**Proteins of a soda-lake cyanobacterial consortium grown in a photobioreactor [1-172 of 517]**

This consortium was enriched from microbial mats of alkaline soda lakes on the Cariboo Plateau, British Columbia. It is dominated by a single filamentous cyanobacterium, Candidatus Phormidium alkaliphilum, alongside a minority of heterotrophic bacteria that live on carbon the cyanobacterium fixes. The culture was grown as flocs in a stirred photobioreactor at high pH and high bicarbonate/carbonate alkalinity under a 16 h light, 8 h dark cycle. Material comes from the reactor itself and from a bottle incubation with 13C-labelled bicarbonate, used to trace carbon flow from the cyanobacterium to the heterotrophs.

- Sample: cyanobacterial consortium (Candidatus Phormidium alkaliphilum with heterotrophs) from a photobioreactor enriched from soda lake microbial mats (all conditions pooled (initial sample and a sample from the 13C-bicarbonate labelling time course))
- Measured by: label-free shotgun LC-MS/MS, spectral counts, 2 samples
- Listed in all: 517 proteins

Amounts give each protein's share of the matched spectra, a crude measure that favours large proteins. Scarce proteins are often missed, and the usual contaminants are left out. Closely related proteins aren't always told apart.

rank	symbol	name	matched species	abundance (ppm)	seen in
1	NEA10_07475	Phycocyanin subunit beta	Phormidium yuhuli	88000	2/2
2	cpcA	Phycocyanin subunit alpha	Phormidium yuhuli	88000	2/2
3	apcA	Allophycocyanin subunit alpha	Phormidium yuhuli	54000	2/2
4	Osc7112_3248	Allophycocyanin beta subunit apoprotein	Phormidium nigroviride	53000	2/2
5	cbbL	Ribulose bisphosphate carboxylase large chain	Phormidium yuhuli	31000	2/2
6	psaB	Photosystem I P700 chlorophyll a apoprotein A2	Phormidium yuhuli	22000	2/2
7	psbA	Photosystem II protein D1	Phormidium yuhuli	22000	2/2
8	NEA10_08625	Phycobiliprotein ApcE	Phormidium yuhuli	21000	2/2
9	NEA10_04970	Phycobilisome rod-core linker polypeptide	Phormidium yuhuli	17000	2/2
10	atpD	ATP synthase subunit beta	Phormidium yuhuli	16000	2/2
11	psbC	Photosystem II CP43 reaction center protein	Phormidium yuhuli	14000	2/2
12	NIES30_01780	Allophycocyanin subunit beta	Phormidium tenue	14000	2/2
13	NEA10_05900	Iron uptake porin	Phormidium yuhuli	13000	2/2
14	NEA10_09730	Glyceraldehyde-3-phosphate dehydrogenase	Phormidium yuhuli	12000	2/2
15	tuf	Elongation factor Tu	Phormidium yuhuli	10000	2/2
16	NEA10_01650	Photosystem I reaction center subunit III	Phormidium yuhuli	9900	2/2
17	atpA	ATP synthase subunit alpha	Phormidium yuhuli	8700	2/2
18	NEA10_07465	Phycobilisome linker polypeptide	Phormidium yuhuli	8400	1/2
19	NEA10_15730	Photosystem I reaction center subunit II	Phormidium yuhuli	8000	1/2
20	psaA	Photosystem I P700 chlorophyll a apoprotein A1	Phormidium yuhuli	7900	2/2
21	glpX	D-fructose 1,6-bisphosphatase class 2/sedoheptulose 1,7-bisphosphatase	Phormidium yuhuli	7800	2/2
22	psbB	Photosystem II CP47 reaction center protein	Phormidium yuhuli	7400	2/2
23	NEA10_09105	Phosphoribulokinase	Phormidium yuhuli	7100	2/2
24	psbD	Photosystem II D2 protein	Phormidium yuhuli	7000	2/2
25	pnp	Polyribonucleotide nucleotidyltransferase	Phormidium yuhuli	6700	2/2
26	trxA	Thioredoxin	Phormidium yuhuli	6100	2/2
27	NEA10_10890	Nitrogen regulatory protein P-II	Phormidium yuhuli	6000	2/2
28	apcB	Allophycocyanin subunit beta	Phormidium yuhuli	5500	2/2
29	cbbS	Ribulose bisphosphate carboxylase small subunit	Phormidium yuhuli	5200	2/2
30	psaC	Photosystem I iron-sulfur center	Phormidium yuhuli	5100	2/2
31	hemL	Glutamate-1-semialdehyde 2,1-aminomutase	Phormidium yuhuli	5100	2/2
32	apcA	Allophycocyanin alpha chain	Thermosynechococcus vestitus	5000	2/2
33	rpsB	Small ribosomal subunit protein uS2	Phormidium yuhuli	5000	2/2
34	NEA10_10975	Ferredoxin--NADP reductase	Phormidium yuhuli	4800	2/2
35	NEA10_00185	Universal stress protein	Phormidium yuhuli	4700	2/2
36	NEA10_17875	ATP-dependent Clp protease ATP-binding subunit	Phormidium yuhuli	4700	2/2
37	rpoC1	DNA-directed RNA polymerase subunit gamma	Phormidium yuhuli	4500	2/2
38	NEA10_10865	ABC transporter substrate-binding protein	Phormidium yuhuli	4500	2/2
39	cpcB	C-phycocyanin beta subunit	Thermosynechococcus vestitus	4300	1/2
40	NEA10_10810	30S ribosomal protein S1	Phormidium yuhuli	4300	2/2
41	NEA10_08560	Allophycocyanin subunit alpha-B	Phormidium yuhuli	4100	2/2
42	ccmK1	Carboxysome shell protein CcmK1	Thermosynechococcus vestitus	4100	2/2
43	chlP	Geranylgeranyl reductase	Phormidium yuhuli	4000	2/2
44	NEA10_19620	Iron uptake porin	Phormidium yuhuli	4000	2/2
45	NEA10_12705	UDP-glucose 6-dehydrogenase	Phormidium yuhuli	3600	2/2
46	NEA10_07460	Phycobilisome linker polypeptide	Phormidium yuhuli	3500	1/2
47	rpoC2	DNA-directed RNA polymerase subunit beta'	Phormidium yuhuli	3400	2/2
48	rplB	Large ribosomal subunit protein uL2	Phormidium yuhuli	3300	2/2
49	fba	Fructose-1,6-bisphosphate aldolase	Phormidium yuhuli	3300	2/2
50	rpoB	DNA-directed RNA polymerase subunit beta	Phormidium yuhuli	3300	2/2
51	glgC	Glucose-1-phosphate adenylyltransferase	Phormidium yuhuli	3200	2/2
52	fusA	Elongation factor G	Phormidium yuhuli	3200	1/2
53	NEA10_13925	Uncharacterized AAA domain-containing protein ycf46	Phormidium yuhuli	3200	2/2
54	NEA10_12470	Phycobilisome 7.8 kDa linker polypeptide, allophycocyanin-associated, core	Phormidium yuhuli	3200	2/2
55	ilvC	Ketol-acid reductoisomerase (NADP(+))	Phormidium yuhuli	3100	2/2
56	glnA	Glutamine synthetase	Phormidium yuhuli	3100	2/2
57	A0A1U7J4Y9	Phosphoribulokinase	Phormidium tenue	3100	2/2
58	rpsH	Small ribosomal subunit protein uS8	Phormidium yuhuli	2900	2/2
59	ppa	Inorganic pyrophosphatase	Phormidium yuhuli	2800	2/2
60	tkt	Transketolase	Phormidium yuhuli	2800	2/2
61	groEL1	Chaperonin GroEL 1	Thermosynechococcus vestitus	2800	1/2
62	psbV	Photosystem II extrinsic protein V	Phormidium yuhuli	2800	1/2
63	mreB	Cell shape-determining protein MreB	Phormidium yuhuli	2700	2/2
64	ppsA	Phosphoenolpyruvate synthase	Phormidium yuhuli	2700	2/2
65	groL	Chaperonin GroEL	Phormidium yuhuli	2600	1/2
66	NEA10_16705	Transketolase	Phormidium yuhuli	2500	2/2
67	rplL	Large ribosomal subunit protein bL12	Phormidium yuhuli	2500	2/2
68	psbE	Cytochrome b559 subunit alpha	Phormidium yuhuli	2500	1/2
69	serA	D-3-phosphoglycerate dehydrogenase	Phormidium yuhuli	2500	2/2
70	pgk	Phosphoglycerate kinase	Phormidium yuhuli	2500	2/2
71	NEA10_17410	Probable transcriptional regulator ycf27	Phormidium yuhuli	2400	2/2
72	NEA10_12410	Glutathione peroxidase	Phormidium yuhuli	2300	2/2
73	ileS	Isoleucine--tRNA ligase	Phormidium yuhuli	2300	2/2
74	gyrB	DNA gyrase subunit B	Phormidium yuhuli	2300	2/2
75	rpsG	Small ribosomal subunit protein uS7	Phormidium yuhuli	2200	2/2
76	ftsH	ATP-dependent zinc metalloprotease FtsH	Phormidium tenue	2200	1/2
77	NEA10_19635	Ferredoxin--nitrite reductase	Phormidium yuhuli	2200	2/2
78	ndhI	NAD(P)H-quinone oxidoreductase subunit I	Phormidium yuhuli	2200	2/2
79	NEA10_08905	O-acetylhomoserine aminocarboxypropyltransferase/cysteine synthase	Phormidium yuhuli	2200	1/2
80	NEA10_08540	AbrB family transcriptional regulator	Phormidium yuhuli	2200	1/2
81	dapL	LL-diaminopimelate aminotransferase	Phormidium yuhuli	2200	2/2
82	rplK	Large ribosomal subunit protein uL11	Phormidium yuhuli	2200	2/2
83	ndhH	NAD(P)H-quinone oxidoreductase subunit H	Phormidium yuhuli	2100	2/2
84	ftsZ	Cell division protein FtsZ	Phormidium yuhuli	2100	2/2
85	secA	Protein translocase subunit SecA	Phormidium yuhuli	2100	2/2
86	rpsC	Small ribosomal subunit protein uS3	Phormidium yuhuli	2000	1/2
87	rpoA	DNA-directed RNA polymerase subunit alpha	Phormidium yuhuli	2000	2/2
88	acs	Acetyl-coenzyme A synthetase	Phormidium yuhuli	2000	2/2
89	atpG	ATP synthase gamma chain	Phormidium yuhuli	2000	2/2
90	NEA10_03690	Superoxide dismutase	Phormidium yuhuli	2000	1/2
91	NEA10_09235	Late competence development ComFB family protein	Phormidium yuhuli	2000	2/2
92	ndk	Nucleoside diphosphate kinase	Phormidium yuhuli	2000	2/2
93	rpsE	Small ribosomal subunit protein uS5	Phormidium yuhuli	1900	2/2
94	ahcY	Adenosylhomocysteinase	Phormidium yuhuli	1900	2/2
95	NEA10_11025	Orange carotenoid-binding protein	Phormidium yuhuli	1900	1/2
96	rplS	Large ribosomal subunit protein bL19	Phormidium yuhuli	1900	1/2
97	NEA10_07300	Carboxysome assembly protein CcmM	Phormidium yuhuli	1900	1/2
98	NIES30_17270	Paraslipin	Phormidium tenue	1800	2/2
99	NIES30_13015	Isocitrate dehydrogenase	Phormidium tenue	1700	2/2
100	pepA	Probable cytosol aminopeptidase	Phormidium yuhuli	1700	2/2
101	rplC	Large ribosomal subunit protein uL3	Phormidium yuhuli	1600	2/2
102	NEA10_07090	Dihydrolipoamide acetyltransferase component of pyruvate dehydrogenase complex	Phormidium yuhuli	1600	2/2
103	guaA	GMP synthase [glutamine-hydrolyzing]	Phormidium yuhuli	1600	2/2
104	psbU	Photosystem II extrinsic protein U	Phormidium yuhuli	1600	1/2
105	NEA10_13520	peptidylprolyl isomerase	Phormidium yuhuli	1600	1/2
106	NEA10_08360	Protochlorophyllide reductase	Phormidium yuhuli	1600	2/2
107	ftsH2	ATP-dependent zinc metalloprotease FtsH	Phormidium yuhuli	1600	2/2
108	rplA	Large ribosomal subunit protein uL1	Phormidium yuhuli	1600	1/2
109	tsf	Elongation factor Ts	Phormidium yuhuli	1600	1/2
110	pdhA	Pyruvate dehydrogenase E1 component subunit alpha	Phormidium yuhuli	1600	2/2
111	NEA10_08095	SPFH/Band 7/PHB domain protein	Phormidium yuhuli	1600	2/2
112	NEA10_05730	Glycosyltransferase family 2 protein	Phormidium yuhuli	1500	2/2
113	NEA10_00555	Alpha/beta hydrolase	Phormidium yuhuli	1500	1/2
114	raiA	Ribosome hibernation promoting factor	Phormidium yuhuli	1500	1/2
115	carB	Carbamoyl phosphate synthase large chain	Phormidium yuhuli	1500	2/2
116	rplE	Large ribosomal subunit protein uL5	Phormidium yuhuli	1500	1/2
117	NEA10_19275	Alpha-ketoacid dehydrogenase subunit beta	Phormidium yuhuli	1500	2/2
118	NEA10_16165	Probable small ribosomal subunit protein cS23	Phormidium yuhuli	1400	1/2
119	NEA10_05155	Photosystem II extrinsic protein O	Phormidium yuhuli	1400	1/2
120	rpsK	Small ribosomal subunit protein uS11	Phormidium yuhuli	1400	2/2
121	NEA10_00335	SpoIIE family protein phosphatase	Phormidium yuhuli	1400	2/2
122	NEA10_17540	Methyl-accepting chemotaxis protein	Phormidium yuhuli	1400	2/2
123	gltB	Glutamate synthase large subunit	Phormidium yuhuli	1400	2/2
124	NEA10_14755	Alpha-1,4 glucan phosphorylase	Phormidium yuhuli	1400	2/2
125	NEA10_18915	DUF1517 domain-containing protein	Phormidium yuhuli	1400	2/2
126	apcB	Allophycocyanin beta chain	Synechocystis sp.	1400	1/2
127	rpsD	Small ribosomal subunit protein uS4	Phormidium yuhuli	1300	1/2
128	psb27	Photosystem II lipoprotein Psb27	Phormidium yuhuli	1300	1/2
129	NEA10_01885	Peptidyl-prolyl cis-trans isomerase	Phormidium yuhuli	1300	2/2
130	NEA10_07775	Hydantoinase B/oxoprolinase family protein	Phormidium yuhuli	1300	2/2
131	NEA10_08515	GuaB3 family IMP dehydrogenase-related protein	Phormidium yuhuli	1300	2/2
132	rplN	Large ribosomal subunit protein uL14	Phormidium yuhuli	1300	2/2
133	NEA10_09775	Prohibitin family protein	Phormidium yuhuli	1300	2/2
134	NEA10_10870	S-layer homology domain-containing protein	Phormidium yuhuli	1300	1/2
135	NEA10_11900	Peroxiredoxin	Phormidium yuhuli	1200	2/2
136	NEA10_05790	Putative regulatory protein NEA10_05790	Phormidium yuhuli	1200	2/2
137	NEA10_06065	Rne/Rng family ribonuclease	Phormidium yuhuli	1200	2/2
138	rplF	Large ribosomal subunit protein uL6	Phormidium yuhuli	1200	1/2
139	NEA10_12700	UDP-glucuronate decarboxylase	Phormidium yuhuli	1200	2/2
140	cphA	Cyanophycin synthetase	Phormidium yuhuli	1200	2/2
141	NEA10_20170	Uncharacterized protein	Phormidium yuhuli	1200	2/2
142	adhE	Aldehyde-alcohol dehydrogenase	Phormidium yuhuli	1100	2/2
143	kaiC	Circadian clock oscillator protein KaiC	Phormidium yuhuli	1100	2/2
144	petC	Cytochrome b6-f complex iron-sulfur subunit	Phormidium yuhuli	1100	1/2
145	eno	Enolase	Phormidium yuhuli	1000	1/2
146	NEA10_14715	DEAD/DEAH box helicase	Phormidium yuhuli	1000	1/2
147	ggpS	Glucosylglycerol-phosphate synthase	Phormidium yuhuli	1000	1/2
148	glyA	Serine hydroxymethyltransferase	Phormidium yuhuli	1000	2/2
149	NEA10_16300	DUF4912 domain-containing protein	Phormidium yuhuli	1000	2/2
150	dnaK2	Chaperone protein dnaK2	Thermosynechococcus vestitus	1000	1/2
151	rplJ	Large ribosomal subunit protein uL10	Phormidium yuhuli	1000	1/2
152	acpP	Acyl carrier protein	Phormidium yuhuli	1000	1/2
153	gatB	Aspartyl/glutamyl-tRNA(Asn/Gln) amidotransferase subunit B	Phormidium yuhuli	980	2/2
154	purB	Adenylosuccinate lyase	Phormidium yuhuli	970	2/2
155	gmd	GDP-mannose 4,6-dehydratase	Phormidium yuhuli	970	2/2
156	thrS	Threonine--tRNA ligase	Phormidium yuhuli	970	2/2
157	NEA10_10080	Uncharacterized protein	Phormidium yuhuli	950	1/2
158	NEA10_08695	PspA/IM30 family protein	Phormidium yuhuli	950	1/2
159	leuB	3-isopropylmalate dehydrogenase	Phormidium yuhuli	950	2/2
160	nusA	Transcription termination/antitermination protein NusA	Phormidium yuhuli	920	2/2
161	NEA10_20350	GspE/PulE family protein	Phormidium yuhuli	920	2/2
162	rpsN	Small ribosomal subunit protein uS14	Phormidium yuhuli	920	2/2
163	groES	Co-chaperonin GroES	Phormidium yuhuli	910	1/2
164	NEA10_12915	Peroxiredoxin	Phormidium yuhuli	910	1/2
165	NEA10_14030	MBL fold metallo-hydrolase	Phormidium yuhuli	910	2/2
166	cysK	Cysteine synthase	Phormidium yuhuli	900	2/2
167	rpsM	Small ribosomal subunit protein uS13	Phormidium yuhuli	900	2/2
168	bchI	Mg-protoporphyrin IX chelatase	Phormidium yuhuli	900	2/2
169	acnB	Aconitate hydratase B	Phormidium yuhuli	880	2/2
170	secD	Protein translocase subunit SecD	Phormidium yuhuli	880	2/2
171	NEA10_18545	Diflavin flavoprotein	Phormidium yuhuli	870	1/2
172	ispG	4-hydroxy-3-methylbut-2-en-1-yl diphosphate synthase (ferredoxin)	Phormidium yuhuli	870	1/2

Nearly all identifications match cyanobacterial reference proteins, so this list mainly describes the cyanobacterium, and the heterotrophic members are barely represented. The top is dominated by the light-harvesting phycobilisome: phycocyanin and allophycocyanin subunits plus their linker polypeptides. Close behind come the photosystem I and II cores and the carbon-fixation machinery, including RuBisCO, phosphoribulokinase, the FBPase/SBPase and the carboxysome shell protein CcmK1. Glucosylglycerol-phosphate synthase, which makes a compatible solute used by cyanobacteria to cope with salt, is also detected.